**SERPINB6, Serpin B6 in Homo sapiens (entries 1 to 291 of 1167)**

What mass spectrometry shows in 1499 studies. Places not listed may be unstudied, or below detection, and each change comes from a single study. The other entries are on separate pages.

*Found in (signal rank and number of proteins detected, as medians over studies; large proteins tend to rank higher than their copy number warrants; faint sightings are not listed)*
• intestinal organoid monolayers (Homo sapiens with microbial community) [#65 of 6300 (1 study)]
• retinal pigment epithelium [#78 of 7100 (1 study)]
• feces (microbial community with Homo sapiens) [#16 of 180 (2 studies, 14 to 18)]
• choroid plexus organoids [#100 of 6300 (1 study)]
• lens [#40 of 880 (2 studies, 35 to 44)]
• intestinal epithelial cell monolayers [#100 of 5500 (1 study)]
• iPSC-derived endothelial cells [#120 of 6700 (1 study)]
• H1299 cells [#140 of 7300 (3 studies, 100 to 1200)]
• articular chondrocytes [#150 of 7200 (1 study)]
• municipal wastewater influent (microbial community with Homo sapiens) [#180 of 9000 (1 study)]
• pancreatic cancer cell lines [#130 of 3500 (1 study)]
• HLE-B3 cells [#150 of 4600 (1 study)]
• exocrine pancreas [#200 of 5800 (2 studies, 160 to 230)]
• cultured adipocytes [#200 of 6000 (1 study)]
• osteoblasts [#240 of 7100 (1 study)]
• placenta barrier model [#240 of 7000 (1 study)]
• gut microbiome (microbial community with Homo sapiens) [#83 of 790 (1 study)]
• adrenal gland [#250 of 6900 (2 studies, 160 to 340)]
• EGI-1 cells [#230 of 5800 (1 study)]
• kidney tubular epithelial cells [#300 of 9200 (1 study)]
• stool microbiome (microbial community with Homo sapiens) [#85 of 720 (1 study)]
• prostate tumor orthograft (Homo sapiens with Mus musculus) [#170 of 3000 (1 study)]
• BT40 cells [#220 of 4600 (1 study)]
• hepatocyte-like cells [#190 of 3300 (1 study)]
• vertebral bone marrow [#90 of 760 (1 study)]
• anterior lens capsule [#240 of 5500 (1 study)]
• H441 cells [#290 of 7600 (3 studies, 160 to 2000)]
• jejunal mucosa [#270 of 6400 (1 study)]
• small airway [#170 of 2600 (1 study)]
• adipose tissue mast cells [#190 of 3000 (1 study)]
• jejunal enterocytes [#290 of 6200 (1 study)]
• Panc 10.05 cells [#270 of 5500 (1 study)]
• HFFF-TERT fibroblasts (Homo sapiens with human cytomegalovirus) [#280 of 5800 (1 study)]
• ileum [#220 of 3500 (1 study)]
• trophectoderm-like cells [#360 of 8600 (1 study)]
• osteosarcoma cells [#330 of 7100 (1 study)]
• enteroids [#310 of 6300 (1 study)]
• dental calculus (microbial community with Homo sapiens) [#38 of 90 (2 studies, 29 to 46)]
• honeycomb cyst airway [#240 of 3500 (1 study)]
• endothelial colony forming cells [#370 of 8300 (1 study)]
• foreskin fibroblasts [#230 of 3000 (3 studies, 190 to 560)]
• pancreatic islets [#280 of 4700 (3 studies, 270 to 540)]
• gingival fibroblasts (Homo sapiens with Human alphaherpesvirus 1) [#310 of 5200 (1 study)]
• MEG-01 cells [#360 of 7300 (2 studies, 330 to 400)]
• liver metastasis [#360 of 7000 (1 study)]
• ReN-derived astrocytes [#210 of 2300 (1 study)]
• DKFZ-BT40 cells [#320 of 5600 (1 study)]
• lung microvascular endothelial cells [#290 of 4600 (1 study)]
• WI-38 cells [#220 of 2500 (1 study)]
• jejunal enteroids [#360 of 6700 (1 study)]
• cardiac fibroblasts [#250 of 3200 (2 studies, 130 to 370)]
• left ventricle [#320 of 5000 (5 studies, 240 to 360)]
• cancer-associated fibroblasts [#370 of 6700 (2 studies, 270 to 470)]
• left atrium [#330 of 5300 (1 study)]
• internal thoracic artery endothelial cells [#250 of 3000 (1 study)]
• olfactory neuroepithelial cells [#250 of 2900 (1 study)]
• HCA2 fibroblasts [#210 of 2000 (1 study)]
• transplanted colon organoids [#320 of 4700 (1 study)]
• right atrium [#340 of 5200 (2 studies, 320 to 360)]
• sweat [#140 of 920 (2 studies, 140 to 150)]
• skin mast cells [#260 of 2900 (1 study)]
• dermal lymphatic endothelial cells [#320 of 4600 (1 study)]
• SNU-387 cells [#380 of 6300 (2 studies, 280 to 470)]
• cholangiocytes [#420 of 7500 (1 study)]
• cartilage chondrocytes [#270 of 3100 (1 study)]
• brainstem [#320 of 4000 (1 study)]
• naive pluripotent stem cells [#330 of 4300 (1 study)]
• dermal fibroblasts [#380 of 5700 (9 studies, middle half 260 to 580)]
• kidney endothelial cells [#470 of 8500 (1 study)]
• CD34+ hematopoietic stem/progenitor cells [#430 of 7000 (1 study)]
• H4 neuroglioma cells [#300 of 3500 (1 study)]
• valve interstitial cells [#450 of 7600 (1 study)]
• liver endothelial cells [#480 of 8400 (1 study)]
• rectal cancer [#330 of 4000 (1 study)]
• 3D intestinal model (Homo sapiens with Entamoeba histolytica) [#180 of 1200 (1 study)]
• coronary artery endothelial cells [#340 of 3900 (4 studies, 260 to 510)]
• organotypic epidermis [#440 of 6700 (1 study)]
• AGS cells [#390 of 5300 (3 studies, 260 to 410)]
• cardiac endothelial cells [#500 of 8400 (1 study)]
• testis [#340 of 3900 (2 studies, 320 to 360)]
• LPS141 cells [#450 of 6600 (1 study)]
• air-liquid interface bronchial epithelial cultures (Homo sapiens with Rhinovirus C) [#240 of 1900 (1 study)]
• heart [#330 of 3500 (4 studies, 280 to 550)]
• iPSC-derived macrophages [#380 of 4500 (4 studies, 170 to 2300)]
• myocardium [#300 of 2800 (1 study)]
• vertebra [#430 of 5700 (1 study)]
• differentiated neurons [#320 of 3200 (1 study)]
• LNCaP cells [#400 of 5000 (8 studies, middle half 260 to 500)]
• intestinal organoids [#200 of 1200 (2 studies, 150 to 250)]
• CD8+ T cell clones [#310 of 2800 (1 study)]
• sperm [#330 of 3300 (8 studies, middle half 270 to 480)]
• lung endothelial cells [#540 of 8500 (1 study)]
• HUVEC [#450 of 6000 (7 studies, 130 to 840)]
• intermediate monocytes [#380 of 4100 (1 study)]
• skull [#390 of 4200 (2 studies, 310 to 470)]
• alveoli [#230 of 1400 (1 study)]
• lentoid bodies [#570 of 8700 (1 study)]
• MNT-1 cells [#470 of 5800 (2 studies, 460 to 480)]
• white blood cells [#280 of 2100 (2 studies, 190 to 370)]
• NCI-H2030 cells [#460 of 5600 (2 studies, 350 to 580)]
• blood outgrowth endothelial cells [#570 of 8300 (1 study)]
• PC-3 cells [#470 of 5800 (8 studies, middle half 410 to 620)]
• pancreas [#370 of 3600 (6 studies, 230 to 460)]
• pancreatic ductal adenocarcinoma xenograft (Homo sapiens with Mus musculus) [#330 of 2800 (1 study)]
• mobilized peripheral blood CD34+ cells [#570 of 8300 (1 study)]
• liver sinusoidal endothelial cells [#530 of 6800 (1 study)]
• low-grade serous ovarian cancer cells [#370 of 3400 (1 study)]
• platelets [#360 of 3100 (7 studies, 240 to 830)]
• brain microvascular endothelial cells [#450 of 4900 (5 studies, 360 to 710)]
• skin organoid epidermis [#540 of 7100 (1 study)]
• HPAF-II cells [#340 of 2700 (3 studies, 150 to 460)]
• LS180 cells [#680 of 11000 (1 study)]
• brain endothelial cells [#600 of 8500 (1 study)]
• medulloblastoma tumor [#590 of 8300 (1 study)]
• kidney tubulointerstitium [#540 of 6800 (1 study)]
• blood platelets [#340 of 2600 (4 studies, 300 to 450)]
• SW1463 cells [#610 of 8600 (1 study)]
• SKOV3-IP1 cells [#530 of 6300 (1 study)]
• lung adenocarcinoma cells [#500 of 5600 (3 studies, 420 to 740)]
• HFFF-TERT fibroblasts [#550 of 6900 (2 studies, 500 to 610)]
• pelvis [#490 of 5400 (1 study)]
• OECM-1 cells [#550 of 6700 (1 study)]
• uterine fluid [#330 of 2400 (1 study)]
• luminal progenitor cells [#520 of 5800 (1 study)]
• trigeminal ganglion [#330 of 2300 (1 study)]
• urothelial tumor cells [#420 of 3700 (1 study)]
• retina [#440 of 4100 (2 studies, 320 to 560)]
• VCaP cells [#580 of 7100 (1 study)]
• C3A cells [#400 of 3400 (1 study)]
• giant cell tumor of bone cells [#580 of 7000 (1 study)]
• DU145 cells [#550 of 6200 (2 studies, 420 to 680)]
• brown adipocytes [#390 of 3100 (1 study)]
• thyroid gland [#440 of 4000 (3 studies, 240 to 450)]
• colon organoids [#410 of 3300 (3 studies, 240 to 730)]
• K562 cells [#540 of 5900 (23 studies, middle half 370 to 740)]
• GAMG cells [#590 of 7000 (2 studies, 500 to 680)]
• synovial fibroblasts [#550 of 6000 (1 study)]
• pancreatic tumor [#510 of 5100 (4 studies, 310 to 710)]
• SET-2 cells [#550 of 5900 (1 study)]
• mature monocyte-derived dendritic cells (Homo sapiens with human herpesvirus 1) [#440 of 3800 (1 study)]
• neutrophils [#400 of 3100 (4 studies, 300 to 990)]
• ileal surface epithelium [#230 of 1100 (1 study)]
• endometrial stromal cells [#260 of 1300 (1 study)]
• aortic valve [#440 of 3800 (1 study)]
• soleus muscle [#490 of 4700 (2 studies, 430 to 550)]
• bone marrow mesenchymal stromal cells [#500 of 4800 (2 studies, 460 to 540)]
• Kasumi-1 cells [#480 of 4500 (3 studies, 420 to 1100)]
• aortic endothelial cells [#560 of 6100 (2 studies, 550 to 580)]
• HFFF-TERT fibroblasts (Homo sapiens with Vaccinia virus) [#600 of 6900 (2 studies, 590 to 610)]
• PL45 cells [#360 of 2500 (1 study)]
• sputum [#310 of 1800 (3 studies, 170 to 610)]
• urinary bladder [#490 of 4600 (1 study)]
• Panc-1 cells [#540 of 5600 (8 studies, middle half 490 to 690)]
• colon goblet cells [#600 of 6800 (1 study)]
• mature monocyte-derived dendritic cells [#450 of 3800 (1 study)]
• SK-MEL-2 cells [#600 of 6600 (1 study)]
• dental pulp stem cells [#490 of 4400 (1 study)]
• ovary [#440 of 3600 (2 studies, 430 to 460)]
• MIA PaCa-2 cells [#530 of 5100 (13 studies, middle half 430 to 750)]
• meningioma [#340 of 2100 (1 study)]
• stool [#140 of 370 (1 study)]
• NCI-H838 cells [#420 of 3100 (1 study)]
• colon [#490 of 4300 (9 studies, middle half 480 to 650)]
• heart left ventricle [#420 of 3100 (5 studies, 220 to 500)]
• thoracic aorta [#620 of 6800 (1 study)]
• blood neutrophils [#470 of 3800 (9 studies, middle half 450 to 1200)]
• SK-OV-3 cells [#480 of 3900 (5 studies, 180 to 790)]
• stem cell-derived islets [#520 of 4700 (1 study)]
• fibroblasts (Homo sapiens with human cytomegalovirus) [#620 of 6600 (1 study)]
• umbilical vein endothelial cells [#500 of 4100 (6 studies, 310 to 880)]
• glioblastoma cells [#540 of 4800 (6 studies, 210 to 1500)]
• monocyte-derived mature dendritic cells (Homo sapiens with Human alphaherpesvirus 2) [#480 of 3900 (1 study)]
• ME-1 cells [#590 of 5800 (1 study)]
• HFF-1 cells [#530 of 4700 (4 studies, 470 to 700)]
• iPSC-derived microglia [#540 of 4800 (4 studies, 350 to 970)]
• mature monocyte-derived dendritic cells (Homo sapiens with human herpesvirus 2) [#480 of 3800 (1 study)]
• bone marrow stromal cells [#410 of 2800 (2 studies, 360 to 470)]
• stratum corneum [#460 of 3500 (1 study)]
• epithelium overlying fibroblastic foci [#390 of 2500 (1 study)]
• SGBS preadipocytes [#400 of 2600 (1 study)]
• hTERT-BJ-5ta fibroblasts [#380 of 2300 (1 study)]
• GP2d cells [#620 of 6200 (1 study)]
• lymph node [#350 of 2000 (1 study)]
• coronary artery smooth muscle cells [#480 of 3600 (2 studies, 430 to 520)]
• vagina (microbial community with Homo sapiens) [#180 of 520 (1 study)]
• HMEC-1 cells [#460 of 3300 (1 study)]
• colon submucosa/wall [#440 of 3000 (1 study)]
• 1321N1 cells [#830 of 11000 (1 study)]
• OVSAHO cells [#560 of 5000 (1 study)]
• glioblastoma stem cells [#470 of 3400 (1 study)]
• monocyte-derived mature dendritic cells [#500 of 3900 (1 study)]
• BJ-5ta cells [#640 of 6400 (1 study)]
• skin fibroblasts [#520 of 4100 (9 studies, middle half 460 to 630)]
• monocyte-derived mature dendritic cells (Homo sapiens with Human alphaherpesvirus 1) [#510 of 3900 (1 study)]
• nasal epithelium ALI culture [#530 of 4300 (1 study)]
• lung tumor [#560 of 4700 (5 studies, 370 to 960)]
• UPMD2 cells [#460 of 3200 (1 study)]
• bone marrow mesenchymal stem cells [#520 of 4000 (3 studies, 300 to 610)]
• olfactory mucosa [#470 of 3300 (1 study)]
• teratoma [#480 of 3400 (1 study)]
• bronchial epithelial cells (Homo sapiens with Severe acute respiratory syndrome-related coronavirus) [#610 of 5400 (1 study)]
• Hs 578T cells [#620 of 5600 (2 studies, 240 to 1000)]
• AC16 cells [#670 of 6500 (2 studies, 450 to 880)]
• left atrial appendage [#390 of 2200 (1 study)]
• MDA-MB-415 cells [#530 of 4000 (1 study)]
• SW1990 cells [#700 of 7000 (1 study)]
• pericytes [#680 of 6500 (1 study)]
• carotid atherosclerotic plaque [#460 of 3000 (2 studies, 440 to 490)]
• nasal epithelium ALI culture (Homo sapiens with Severe acute respiratory syndrome coronavirus 2) [#560 of 4300 (1 study)]
• mesangial cells [#700 of 6800 (1 study)]
• bronchoalveolar lavage fluid [#360 of 1800 (5 studies, 180 to 1000)]
• left ventricle myocardium [#450 of 2700 (2 studies, 430 to 460)]
• pleura [#640 of 5500 (1 study)]
• PSN1 cells [#810 of 8900 (1 study)]
• H460 cells [#700 of 6500 (1 study)]
• HFF-1 cells (Homo sapiens with Human betaherpesvirus 5) [#620 of 5100 (1 study)]
• olfactory bulb [#480 of 3000 (2 studies, 470 to 490)]
• monocytes (Homo sapiens with Zika virus) [#460 of 2800 (1 study)]
• colon mucosa [#540 of 3700 (4 studies, 470 to 740)]
• ARPE-19 cells [#710 of 6600 (2 studies, 630 to 800)]
• femoral artery [#530 of 3600 (1 study)]
• BEAS-2B cells [#630 of 5100 (2 studies, 540 to 730)]
• urothelial tumoroids [#540 of 3800 (1 study)]
• Patu-T cells [#460 of 2800 (1 study)]
• colorectal tumor [#560 of 4000 (5 studies, 400 to 690)]
• arterial media [#230 of 670 (1 study)]
• substantia nigra [#620 of 4800 (3 studies, 290 to 1200)]
• KURAMOCHI cells [#640 of 5100 (1 study)]
• sonicate fluid [#470 of 2700 (1 study)]
• visceral adipose tissue [#430 of 2300 (3 studies, 300 to 520)]
• CD34+ bone marrow cells [#580 of 4100 (1 study)]
• iPSC-derived astrocytes (Homo sapiens with JC polyomavirus) [#780 of 7600 (1 study)]
• bronchial epithelial cells (Homo sapiens with Severe acute respiratory syndrome coronavirus 2) [#660 of 5400 (1 study)]
• Purkinje cells [#530 of 3400 (1 study)]
• cytotrophoblast progenitor cells [#490 of 2900 (1 study)]
• carotid artery [#420 of 2200 (1 study)]
• Hs68 cells [#310 of 1200 (1 study)]
• adipocytes [#550 of 3700 (2 studies, 380 to 730)]
• paraganglioma [#540 of 3500 (1 study)]
• H1688 cells [#420 of 2200 (1 study)]
• astrocytes (Homo sapiens with Human immunodeficiency virus 1 with Severe acute respiratory syndrome coronavirus 2) [#680 of 5600 (1 study)]
• PC-3 and PC-3M cells [#470 of 2600 (1 study)]
• AsPC-1 cells [#580 of 4000 (3 studies, 370 to 960)]
• NCI-H1568 cells [#780 of 7200 (1 study)]
• PNT1A cells [#680 of 5300 (1 study)]
• lung [#540 of 3400 (9 studies, middle half 480 to 610)]
• astrocytes [#590 of 4000 (3 studies, 520 to 760)]
• HFFF2 cells [#760 of 6700 (1 study)]
• kidney [#510 of 3000 (9 studies, middle half 460 to 730)]
• upper respiratory tract swabs (Homo sapiens with Severe acute respiratory syndrome coronavirus 2) [#320 of 1200 (1 study)]
• MDA-MB-231 cells [#600 of 4100 (40 studies, middle half 410 to 1100)]
• glioblastoma tumor [#520 of 3100 (1 study)]
• iPSC-derived retinal pigment epithelium [#810 of 7600 (1 study)]
• glomerulus [#400 of 1800 (5 studies, 360 to 450)]
• iPSC-derived astrocytes [#780 of 6800 (4 studies, 290 to 1600)]
• subcutaneous adipose tissue [#520 of 3100 (4 studies, 310 to 870)]
• cardiac microtissue [#540 of 3300 (1 study)]
• neuroepithelial stem cells [#540 of 3200 (1 study)]
• HBEC3-KT cells [#640 of 4600 (1 study)]
• 2102Ep cells [#540 of 3200 (1 study)]
• AML blasts [#730 of 5800 (2 studies, 590 to 860)]
• colorectal cancer organoids [#650 of 4600 (4 studies, 630 to 760)]
• mesenchymal stem cells [#660 of 4800 (4 studies, 400 to 990)]
• HFF-1 cells (Homo sapiens with Monkeypox virus) [#530 of 3000 (1 study)]
• tear fluid [#500 of 2700 (6 studies, 410 to 920)]
• dental pulp [#280 of 870 (1 study)]
• gastric tumor tissue [#370 of 1500 (1 study)]
• gastric tumor stroma [#380 of 1500 (1 study)]
• meninges [#510 of 2800 (2 studies, 480 to 540)]
• NCI-H1975 cells [#720 of 5500 (2 studies, 550 to 890)]
• pericytes (Homo sapiens with Human immunodeficiency virus 1 with Severe acute respiratory syndrome coronavirus 2) [#780 of 6500 (1 study)]
• memory T cells [#720 of 5500 (1 study)]
• A549-hACE2 cells [#800 of 6700 (1 study)]
• mitral valve [#420 of 1900 (2 studies, 370 to 470)]
• NCI-H660 cells [#950 of 9500 (1 study)]
• HFFF2 cells (Homo sapiens with Human betaherpesvirus 5) [#810 of 6800 (1 study)]
• oral squamous cell carcinoma [#660 of 4600 (1 study)]
• trophectoderm stem cells [#540 of 3000 (1 study)]
• pericytes (Homo sapiens with Severe acute respiratory syndrome coronavirus 2) [#800 of 6500 (1 study)]
• endothelial cells [#510 of 2700 (2 studies, 450 to 570)]
• infrarenal aorta [#480 of 2300 (1 study)]
• RKO cells [#740 of 5600 (8 studies, middle half 710 to 1000)]
• OE19 cells [#570 of 3200 (1 study)]
• melanoma [#860 of 7300 (3 studies, 540 to 1400)]
• kidney perfusate [#180 of 310 (1 study)]
• peripheral blood leukemia cells [#750 of 5600 (3 studies, 470 to 880)]
• peripheral blood AML blasts [#740 of 5500 (1 study)]
• HaCaT cells (Homo sapiens with Human alphaherpesvirus 1) [#760 of 5800 (1 study)]
• DAOY cells [#770 of 5900 (2 studies, 740 to 810)]
• naive T cells [#740 of 5400 (1 study)]
• CFPAC-1 cells [#470 of 2200 (2 studies, 440 to 500)]